At5g13970 (unknown protein) in Arabidopsis thaliana

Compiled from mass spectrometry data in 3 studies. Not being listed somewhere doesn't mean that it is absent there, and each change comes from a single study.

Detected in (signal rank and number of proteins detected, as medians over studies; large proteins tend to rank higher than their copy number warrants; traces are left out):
cell suspension culture  #3100 of 4800 (1 study)

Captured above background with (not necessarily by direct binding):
ACINUSΔRSB-TurboID vs TurboID-YFP control [streptavidin pull-downs from 10-day-old Arabidopsis thaliana seedlings]: 2.3-fold (n=3)
ACINUS ΔRSB-TurboID pull-down vs YFP-TurboID control [streptavidin pull-downs from biotin-treated Arabidopsis thaliana seedlings expressing TurboID fusions]: quantified only in ACINUS ΔRSB-TD (n=3)
RSB-TurboID pull-down vs YFP-TurboID control [streptavidin pull-downs from biotin-treated Arabidopsis thaliana seedlings expressing TurboID fusions]: quantified only in RSB-TD (n=3)